== Ncoa6 Nuclear receptor coactivator 6, Mus musculus ==

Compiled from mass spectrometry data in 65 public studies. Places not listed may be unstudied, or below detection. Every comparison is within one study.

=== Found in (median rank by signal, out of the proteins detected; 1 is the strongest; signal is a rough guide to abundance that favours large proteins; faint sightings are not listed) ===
Hoxb8-derived macrophages [rank 210 of 4300 (1 study)]
hepatoma cells [rank 3100 of 8600 (1 study)]
colon epithelial cells [rank 2700 of 5800 (2 studies, 2200 to 3300)]
ML-1 cells [rank 3300 of 7000 (1 study)]
muscle stem cells [rank 3400 of 6900 (1 study)]
cytotoxic T cells [rank 3500 of 6600 (1 study)]
B cells [rank 3500 of 6800 (2 studies, 3100 to 3900)]
blood progenitor cells [rank 3900 of 8300 (1 study)]
MutuDC cells [rank 3500 of 6400 (1 study)]
CD8+ T cells [rank 3800 of 6800 (5 studies, 2000 to 4400)]
lymph node T cells [rank 3900 of 7000 (1 study)]
microglia [rank 3900 of 6700 (4 studies, 1600 to 6000)]
somites [rank 4200 of 7500 (1 study)]
anterior presomitic mesoderm [rank 4200 of 7500 (1 study)]
neuroblastoma tumor [rank 4400 of 8200 (2 studies, 3300 to 5600)]
mast cells [rank 4000 of 6600 (1 study)]
retina [rank 4500 of 7700 (1 study)]
T cells [rank 4400 of 7400 (1 study)]
cortex [rank 4300 of 6700 (1 study)]
embryonic stem cells [rank 4500 of 7200 (1 study)]
posterior presomitic mesoderm [rank 4600 of 7400 (1 study)]
Th17 cells [rank 4200 of 6000 (1 study)]
Th2 cells [rank 4600 of 7200 (2 studies, 4500 to 4700)]
CD4+ T cells [rank 4600 of 7200 (4 studies, 3100 to 5400)]
activated B cells [rank 4800 of 7800 (2 studies)]
embryonic fibroblasts [rank 4800 of 7700 (3 studies, 4200 to 5300)]
B16-F10 cells [rank 4700 of 7400 (1 study)]
spleen [rank 5100 of 7600 (2 studies, 3900 to 6200)]
IMG microglial cells [rank 5500 of 8300 (1 study)]
lung [rank 6600 of 9700 (1 study)]

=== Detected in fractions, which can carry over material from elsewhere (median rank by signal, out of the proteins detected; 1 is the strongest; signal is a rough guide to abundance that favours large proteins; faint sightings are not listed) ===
C2C12 cells, nucleus [rank 1400 of 5800 (1 study)]
embryonic stem cells, chromatin [rank 2200 of 7900 (1 study)]

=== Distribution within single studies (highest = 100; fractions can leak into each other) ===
fractions of neural stem cells: nucleus 100, whole 26, cytosol 8

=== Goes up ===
intestinal epithelial cells isolated from the colon of mice; wild-type Citrobacter rodentium infection vs uninfected: 2.2-fold (n=2)

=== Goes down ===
B cells purified from lymph nodes of adult C57BL/6 mice; anti-CD40 + IL-4 (40 h) vs naive: 1.7-fold (n=3)
B cells purified from lymph nodes of adult C57BL/6 mice; anti-IgM (40 h) vs naive: 1.8-fold (n=3)
B cells purified from lymph nodes of adult C57BL/6 mice; anti-IgM + anti-CD40 (40 h) vs naive: 1.6-fold (n=3)
CD8+ T cells from wild-type mice; CD3/CD28 stimulation for 48 h vs not stimulated, Foxk1 knockout: 1.5-fold (n=4)
primary cortical neurons cultured from E16.5 C57BL/6 mouse embryos; NMDA-induced chemical LTD vs untreated: 1.7-fold (n=4)
mouse embryonic stem cells (E14TG2a) differentiated towards epiblast-like cells; 24 h of epiblast-like cell induction vs untreated: 1.6-fold (n=4)
mouse embryonic stem cells (E14TG2a) differentiated towards epiblast-like cells; 48 h of epiblast-like cell induction vs untreated: 2.4-fold (n=4)
mouse embryonic stem cells (E14TG2a) differentiated towards epiblast-like cells; 72 h of epiblast-like cell induction vs untreated: 2.2-fold (n=4)
mouse oocytes and preimplantation embryos; late 2-cell embryo vs late 1-cell embryo: quantified only in late 1-cell (n=3)
primary hepatocytes isolated from liver of adult male C57BL/6NTac mice and 2D-cultured vs liver of adult male C57BL/6NTac mice; 24 h 2D culture of primary hepatocytes vs whole liver: quantified only in Liver (n=8)
sorted male germ cells from mouse testis; early diplotene vs late pachytene spermatocytes: quantified only in Late pachytene (n=3)
subcutaneous white adipose tissue of male C57BL/6J mice; cold (5 °C) vs thermoneutral (30 °C), 3 weeks: 2.3-fold (n=5)

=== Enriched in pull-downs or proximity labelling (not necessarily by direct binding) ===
alpha-TC1.6 mouse pancreatic alpha cells; SMNDC1 pull-down vs control pull-down: quantified only in SMNDC1 IP (n=2)
streptavidin pull-downs of nuclear lysates from mouse embryonic stem cells expressing BASU-tagged constructs; TAF3 reader-BASU pull-down vs nuclear BASU alone: 2-fold (n=4)
streptavidin pull-downs from mouse embryonic stem cells expressing a p300 proximity-labelling fusion; biotin-labelled p300 proximity pull-down vs no-biotin control: quantified only in Plus biotin (n=6)
streptavidin pull-downs from mouse gastruloids expressing a p300 proximity-labelling fusion; biotin-labelled p300 proximity pull-down vs no-biotin control: 5-fold (n=3)
streptavidin pull-downs of TurboID-biotinylated proteins from mouse N2a neuroblastoma cells stably expressing TurboID, labelled with 50 µM biotin for 30 min; BIN1 isoform 1-TurboID vs cytosolic TurboID proximity labeling: 3.1-fold (n=3)

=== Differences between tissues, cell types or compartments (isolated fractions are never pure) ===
mouse neural stem cells; nucleus vs whole cell input: 3.6-fold higher (n=4)
mouse neural stem cells; nucleus vs cytosol: 12-fold higher (n=4)

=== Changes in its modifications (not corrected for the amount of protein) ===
S1094 phosphorylation (Q9JL19): ULK1/ULK2 double knockout mouse embryonic fibroblasts; HBSS starvation (1 h) vs fed DMEM, in ULK1-re-expressing cells: 1.6-fold lower (n=5)
S1485 phosphorylation (Q9JL19): 3T3-L1 adipocytes differentiated in culture from fibroblasts; insulin stimulation vs no insulin, both untreated: quantified only in control insulin (n=4)
S1485 phosphorylation (Q9JL19): mouse 3T3-L1 adipocytes differentiated in culture; insulin (100 nM, 10 min) vs no insulin, in control cells: 5.4-fold higher (n=6)
S1485 phosphorylation (Q9JL19): mouse 3T3-L1 adipocytes differentiated in culture; insulin (100 nM, 10 min) vs no insulin, in MPQ-treated cells: 6.9-fold higher (n=4)
S1485 phosphorylation (Q9JL19): mouse 3T3-L1 adipocytes differentiated in culture; insulin (100 nM, 10 min) vs no insulin, in antimycin A-treated cells: 7.2-fold higher (n=4)
S1485 phosphorylation (Q9JL19): ULK1/ULK2 double knockout mouse embryonic fibroblasts; HBSS starvation (1 h) vs fed DMEM, in ULK1-re-expressing cells: 1.9-fold lower (n=5)
S1552 phosphorylation (Q9JL19): mouse 3T3-L1 adipocytes differentiated in culture; insulin (100 nM, 10 min) vs no insulin, in MPQ-treated cells: 2.1-fold lower (n=4)
S1552 phosphorylation (Q9JL19): mouse 3T3-L1 adipocytes differentiated in culture; dexamethasone vs untreated, both unstimulated: 1.5-fold higher (n=4)
S1552 phosphorylation (Q9JL19): mouse Ba/F3 pro-B cells expressing JAK2; JAK2 V617F vs wild-type JAK2, both untreated: 1.7-fold lower (n=4)
S1841 phosphorylation (Q9JL19): cultured hippocampal neurons from mouse embryos (DIV21); high KCl (56 mM, 5 min) vs low KCl (5.6 mM, 5 min): 1.9-fold higher (n=4)
S2047 phosphorylation (Q9JL19): Erk1-knockout, Erk2-null mouse embryonic stem cells expressing analogue-sensitive Erk2 Q103A and inducible cRAF-ErT2; 4OHT induction of cRAF-ErT2 (2 h) vs non-induced, both with DMSO: 4.7-fold higher (n=3)
S2047 phosphorylation (Q9JL19): hippocampus of adult male C57BL/6N mice; pilocarpine-induced status epilepticus vs mock treatment, both 4 h after, diazepam given to both: 2.7-fold higher (n=4)
S2047 phosphorylation (Q9JL19): hippocampus of adult male C57BL/6N mice; pilocarpine-induced status epilepticus vs mock treatment, both 24 h after, diazepam given to both: 1.9-fold higher (n=4)